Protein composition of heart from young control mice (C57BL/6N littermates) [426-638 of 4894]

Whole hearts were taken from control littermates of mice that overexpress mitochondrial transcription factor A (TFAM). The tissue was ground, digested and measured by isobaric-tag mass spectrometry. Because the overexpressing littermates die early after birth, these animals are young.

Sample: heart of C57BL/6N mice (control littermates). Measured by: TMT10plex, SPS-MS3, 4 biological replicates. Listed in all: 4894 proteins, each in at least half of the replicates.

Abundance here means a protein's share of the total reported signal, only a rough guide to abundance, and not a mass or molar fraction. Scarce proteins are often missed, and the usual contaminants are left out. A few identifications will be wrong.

- Septin-9 (Septin9) | 0.04%
- Nuclear migration protein nudC (Nudc) | 0.04%
- 14 kDa phosphohistidine phosphatase (Phpt1) | 0.04%
- Septin-7 (Septin7) | 0.04%
- Rab GDP dissociation inhibitor beta (Gdi2) | 0.04%
- Caldesmon 1 (Cald1) | 0.04%
- ADP-ribosylhydrolase like 1 (Adprhl1) | 0.04%
- Fibronectin (Fn1) | 0.04%
- Ankyrin-2 (Ank2) | 0.04%
- L-lactate dehydrogenase A chain (Ldha) | 0.04%
- Heterogeneous nuclear ribonucleoproteins C1/C2 (Hnrnpc) | 0.04%
- Plakophilin-2 (Pkp2) | 0.039%
- Radixin (Rdx) | 0.039%
- Alpha-actinin-1 (Actn1) | 0.039%
- Methylcrotonoyl-CoA carboxylase subunit alpha, mitochondrial (Mccc1) | 0.039%
- Large ribosomal subunit protein uL24 (Rpl26) | 0.039%
- Alcohol dehydrogenase class-3 (Adh5) | 0.039%
- Structural maintenance of chromosomes protein 3 (Smc3) | 0.039%
- Non-selective voltage-gated ion channel VDAC3 (Vdac3) | 0.039%
- Eukaryotic translation initiation factor 4 gamma 1 (Eif4g1) | 0.039%
- Heterogeneous nuclear ribonucleoprotein A/B (Hnrnpab) | 0.039%
- Small ribosomal subunit protein uS9 (Rps16) | 0.039%
- Filamin-A-interacting protein 1 (Filip1) | 0.039%
- Small ribosomal subunit protein uS9m (Mrps9) | 0.038%
- Proliferation-associated protein 2G4 (Pa2g4) | 0.038%
- Tyrosine--tRNA ligase (Yars) | 0.038%
- Small ribosomal subunit protein eS28 (Rps28) | 0.038%
- Ubiquitin-conjugating enzyme E2 L3 (Ube2l3) | 0.038%
- Lupus La protein homolog (Ssb) | 0.038%
- Proteasome subunit alpha type-2 (Psma2) | 0.038%
- Beta-2-glycoprotein 1 (Apoh) | 0.038%
- Aminoacyl tRNA synthase complex-interacting multifunctional protein 1 (Aimp1) | 0.038%
- Glutathione S-transferase omega-1 (Gsto1) | 0.038%
- Phosphatidylethanolamine-binding protein 1 (Pebp1) | 0.038%
- 14-3-3 protein zeta/delta (Ywhaz) | 0.037%
- cAMP-dependent protein kinase type I-alpha regulatory subunit (Prkar1a) | 0.037%
- Hemopexin (Hpx) | 0.037%
- T-complex protein 1 subunit theta (Cct8) | 0.037%
- High mobility group protein B2 (Hmgb2) | 0.037%
- PDZ and LIM domain protein 1 (Pdlim1) | 0.037%
- Presequence protease, mitochondrial (Pitrm1) | 0.036%
- Splicing factor 3B subunit 2 (Sf3b2) | 0.036%
- Four and a half LIM domains protein 2 (Fhl2) | 0.036%
- Small ribosomal subunit protein eS8 (Rps8) | 0.036%
- Elongation factor 1-alpha 2 (Eef1a2) | 0.036%
- Mitochondrial inner membrane m-AAA protease component AFG3L2 (Afg3l2) | 0.036%
- Transthyretin (Ttr) | 0.036%
- Proteasome subunit alpha type-1 (Psma1) | 0.035%
- Transgelin-2 (Tagln2) | 0.035%
- Histidine rich calcium binding protein (Hrc) | 0.035%
- Mitochondrial import receptor subunit TOM70 (Tomm70) | 0.035%
- Adenylosuccinate synthetase isozyme 1 (Adss1) | 0.035%
- UMP-CMP kinase (Cmpk1) | 0.035%
- Lumican (Lum) | 0.035%
- NADH dehydrogenase [ubiquinone] 1 alpha subcomplex subunit 2 (Ndufa2) | 0.035%
- Ubiquitin-associated protein 2-like (Ubap2l) | 0.035%
- Palladin (Palld) | 0.035%
- Ran-specific GTPase-activating protein (Ranbp1) | 0.035%
- Coiled-coil domain-containing protein 141 (Ccdc141) | 0.035%
- Interleukin enhancer-binding factor 3 (Ilf3) | 0.034%
- Large ribosomal subunit protein eL13 (Rpl13) | 0.034%
- Large ribosomal subunit protein uL2 (Rpl8) | 0.034%
- Poly(rC) binding protein 2 (Pcbp2) | 0.034%
- Na(+)/H(+) exchange regulatory cofactor NHE-RF2 (Nherf2) | 0.034%
- Isocitrate dehydrogenase [NADP] cytoplasmic (Idh1) | 0.034%
- T-complex protein 1 subunit gamma (Cct3) | 0.034%
- RNA-binding motif protein, X chromosome (Rbmx) | 0.034%
- Small ribosomal subunit protein eS12 (Rps12) | 0.034%
- Periostin (Postn) | 0.034%
- NADH dehydrogenase [ubiquinone] 1 alpha subcomplex subunit 12 (Ndufa12) | 0.034%
- Clathrin heavy chain 1 (Cltc) | 0.034%
- NSFL1 cofactor p47 (Nsfl1c) | 0.034%
- Nestin (Nes) | 0.034%
- GrpE protein homolog 1, mitochondrial (Grpel1) | 0.034%
- Junction plakoglobin (Jup) | 0.033%
- Dynamin-1-like protein (Dnm1l) | 0.033%
- Eukaryotic translation initiation factor 3 subunit I (Eif3i) | 0.033%
- LIM and calponin homology domains-containing protein 1 (Limch1) | 0.033%
- Transcription intermediary factor 1-beta (Trim28) | 0.033%
- 14-3-3 protein eta (Ywhah) | 0.033%
- Peptidyl-prolyl cis-trans isomerase B (Ppib) | 0.033%
- Methylglutaconyl-CoA hydratase, mitochondrial (Auh) | 0.033%
- General transcription factor II-I (Gtf2i) | 0.033%
- Proteasome activator complex subunit 1 (Psme1) | 0.033%
- NADH dehydrogenase [ubiquinone] 1 beta subcomplex subunit 4 (Ndufb4) | 0.033%
- Leiomodin-2 (Lmod2) | 0.033%
- EH domain-binding protein 1-like protein 1 (Ehbp1l1) | 0.033%
- Mitochondrial 2-oxoglutarate/malate carrier protein (Slc25a11) | 0.033%
- Bifunctional epoxide hydrolase 2 (Ephx2) | 0.033%
- Glycogen debranching enzyme (Agl) | 0.033%
- Small ribosomal subunit protein uS12 (Rps23) | 0.033%
- Reticulon-4 (Rtn4) | 0.033%
- Sodium/potassium-transporting ATPase subunit beta-1 (Atp1b1) | 0.032%
- Prostaglandin E synthase 2 (Ptges2) | 0.032%
- Calponin-3 (Cnn3) | 0.032%
- F-actin-capping protein subunit beta (Capzb) | 0.032%
- Small glutamine-rich tetratricopeptide repeat-containing protein alpha (Sgta) | 0.032%
- GTP:AMP phosphotransferase AK3, mitochondrial (Ak3) | 0.032%
- Vesicle-associated membrane protein-associated protein A (Vapa) | 0.032%
- Large ribosomal subunit protein uL16 (Rpl10/Rpl10l) | 0.032%
- Protein NipSnap homolog 2 (Nipsnap2) | 0.032%
- Phosphoglycerate mutase 1 (Pgam1) | 0.032%
- Carnitine O-palmitoyltransferase 1, muscle isoform (Cpt1b) | 0.032%
- Band 4.1-like protein 2 (Epb41l2) | 0.032%
- Methyl-CpG-binding protein 2 (Mecp2) | 0.032%
- E3 ubiquitin-protein ligase NEDD4 (Nedd4) | 0.032%
- Cobl-like 1 (Cobll1) | 0.032%
- Large ribosomal subunit protein uL10 (Rplp0) | 0.032%
- Large ribosomal subunit protein eL18 (Rpl18) | 0.032%
- Calpastatin (Cast) | 0.032%
- Transformer-2 protein homolog beta (Tra2b) | 0.031%
- ATP synthase F(1) complex subunit delta, mitochondrial (Atp5f1d) | 0.031%
- Perilipin-3 (Plin3) | 0.031%
- Ras GTPase-activating-like protein IQGAP1 (Iqgap1) | 0.031%
- Elongation factor G, mitochondrial (Gfm1) | 0.031%
- Outer mitochondrial transmembrane helix translocase (Atad1) | 0.031%
- Superoxide dismutase [Mn], mitochondrial (Sod2) | 0.031%
- Heterogeneous nuclear ribonucleoprotein U-like protein 1 (Hnrnpul1) | 0.031%
- Ornithine aminotransferase, mitochondrial (Oat) | 0.031%
- Proteasome subunit alpha type-5 (Psma5) | 0.031%
- Puromycin-sensitive aminopeptidase (Npepps) | 0.031%
- Mitochondrial fission regulator 1-like (Mtfr1l) | 0.031%
- Protein-glutamine gamma-glutamyltransferase 2 (Tgm2) | 0.031%
- Drebrin-like protein (Dbnl) | 0.03%
- Tropomyosin alpha-3 chain (Tpm3) | 0.03%
- Large ribosomal subunit protein mL62 (Mrpl58) | 0.03%
- Adenylyl cyclase-associated protein 1 (Cap1) | 0.03%
- Clathrin light chain B (Cltb) | 0.03%
- Large ribosomal subunit protein eL14 (Rpl14) | 0.03%
- Serpin B6 (Serpinb6) | 0.03%
- 26S proteasome regulatory subunit 10B (Psmc6) | 0.03%
- A-kinase anchor protein 12 (Akap12) | 0.03%
- Alpha-1-syntrophin (Snta1) | 0.03%
- Alpha-2-macroglobulin receptor-associated protein (Lrpap1) | 0.03%
- ATP-dependent 6-phosphofructokinase, platelet type (Pfkp) | 0.03%
- Small ribosomal subunit protein uS15 (Rps13) | 0.03%
- Cytochrome b-c1 complex subunit 6, mitochondrial (Uqcrh) | 0.03%
- Hypoxia up-regulated protein 1 (Hyou1) | 0.03%
- Echinoderm microtubule associated protein like 1 (Eml1) | 0.03%
- 3-hydroxyisobutyrate dehydrogenase, mitochondrial (Hibadh) | 0.029%
- Nucleosome assembly protein 1-like 4 (Nap1l4) | 0.029%
- Nidogen-2 (Nid2) | 0.029%
- High mobility group protein B3 (Hmgb3) | 0.029%
- Glyoxalase domain-containing protein 4 (Glod4) | 0.029%
- Large ribosomal subunit protein uL3m (Mrpl3) | 0.029%
- Glutathione S-transferase P 1 (Gstp1/Gstp2) | 0.029%
- Cytoplasmic dynein 1 light intermediate chain 1 (Dync1li1) | 0.029%
- Nucleobindin-1 (Nucb1) | 0.029%
- Cytoplasmic dynein 1 intermediate chain 2 (Dync1i2) | 0.029%
- FYVE and coiled-coil domain-containing protein 1 (Fyco1) | 0.029%
- Scaffold attachment factor B1 (Safb) | 0.029%
- Catenin delta-1 (Ctnnd1) | 0.029%
- Sodium/potassium-transporting ATPase subunit alpha-1 (Atp1a1) | 0.029%
- Small ribosomal subunit protein uS5 (Rps2) | 0.029%
- 14-3-3 protein gamma (Ywhag) | 0.029%
- Ras GTPase-activating protein-binding protein 1 (G3bp1) | 0.029%
- Heterogeneous nuclear ribonucleoprotein Q (Hnrnpr) | 0.029%
- Far upstream element-binding protein 1 (Fubp1) | 0.029%
- Clustered mitochondria protein homolog (Cluh) | 0.029%
- 182 kDa tankyrase-1-binding protein (Tnks1bp1) | 0.028%
- Protein phosphatase 1 regulatory subunit 12A (Ppp1r12a) | 0.028%
- Glutaredoxin-3 (Glrx3) | 0.028%
- T-complex protein 1 subunit eta (Cct7) | 0.028%
- Microtubule-associated protein tau (Mapt) | 0.028%
- Mitochondrial import inner membrane translocase subunit TIM14 (Dnajc19) | 0.028%
- Thioredoxin-dependent peroxide reductase, mitochondrial (Prdx3) | 0.028%
- Alpha-synuclein (Snca) | 0.028%
- Carboxylesterase 1C (Ces1c) | 0.028%
- Hsp90 co-chaperone Cdc37 (Cdc37) | 0.028%
- Carbonic anhydrase 2 (Ca2) | 0.028%
- ATP-dependent RNA helicase A (Dhx9) | 0.028%
- Acyl-coenzyme A thioesterase 13 (Acot13) | 0.028%
- E3 SUMO-protein ligase RanBP2 (Ranbp2) | 0.028%
- Protein PRRC2C (Prrc2c) | 0.028%
- Large ribosomal subunit protein uL15 (Rpl27a) | 0.028%
- Bifunctional purine biosynthesis protein ATIC (Atic) | 0.027%
- Caprin-1 (Caprin1) | 0.027%
- Histone H1.2 (H1-2) | 0.027%
- Bifunctional phosphoribosylaminoimidazole carboxylase/phosphoribosylaminoimidazole succinocarboxamide synthetase (Paics) | 0.027%
- Leucine-rich repeat-containing protein 47 (Lrrc47) | 0.027%
- 26S proteasome regulatory subunit 6B (Psmc4) | 0.027%
- Propionyl-CoA carboxylase beta chain, mitochondrial (Pccb) | 0.027%
- 26S proteasome regulatory subunit 8 (Psmc5) | 0.027%
- Endophilin-B1 (Sh3glb1) | 0.027%
- Alpha-aminoadipic semialdehyde dehydrogenase (Aldh7a1) | 0.027%
- Eukaryotic translation initiation factor 5A-1 (Eif5a/Eif5a2) | 0.027%
- Phosphorylase b kinase regulatory subunit alpha, skeletal muscle isoform (Phka1) | 0.027%
- Heterogeneous nuclear ribonucleoprotein A0 (Hnrnpa0) | 0.027%
- Obscurin-like protein 1 (Obsl1) | 0.027%
- Apoptotic chromatin condensation inducer in the nucleus (Acin1) | 0.027%
- 2-methoxy-6-polyprenyl-1,4-benzoquinol methylase, mitochondrial (Coq5) | 0.027%
- Treacle protein (Tcof1) | 0.027%
- Medium-chain acyl-CoA ligase ACSF2, mitochondrial (Acsf2) | 0.027%
- ATP-dependent clpX-like chaperone, mitochondrial (Clpx) | 0.027%
- Glutamine--tRNA ligase (Qars1) | 0.026%
- SAP domain-containing ribonucleoprotein (Sarnp) | 0.026%
- Ubiquinone biosynthesis O-methyltransferase, mitochondrial (Coq3) | 0.026%
- Single-stranded DNA-binding protein, mitochondrial (Ssbp1) | 0.026%
- Trifunctional purine biosynthetic protein adenosine-3 (Gart) | 0.026%
- Tight junction protein 2 (Tjp2) | 0.026%
- Nucleophosmin (Npm1) | 0.026%
- Tripartite motif-containing 55 (Trim55) | 0.026%
- Thyroid hormone receptor-associated protein 3 (Thrap3) | 0.026%
- Protein phosphatase inhibitor 2 (Ppp1r2) | 0.026%
- Muscular LMNA-interacting protein (Mlip) | 0.026%
- Heat shock protein beta-7 (Hspb7) | 0.026%
- Alpha-crystallin B chain (Cryab) | 0.026%
- Actin-related protein 2/3 complex subunit 4 (Arpc4) | 0.026%
- Omega-amidase NIT2 (Nit2) | 0.026%
- Complement factor B (Cfb) | 0.026%
- Large ribosomal subunit protein mL49 (Mrpl49) | 0.026%
- ATPase family AAA domain-containing protein 3A (Atad3a) | 0.026%
- Heat shock 70 kDa protein 4L (Hspa4l) | 0.025%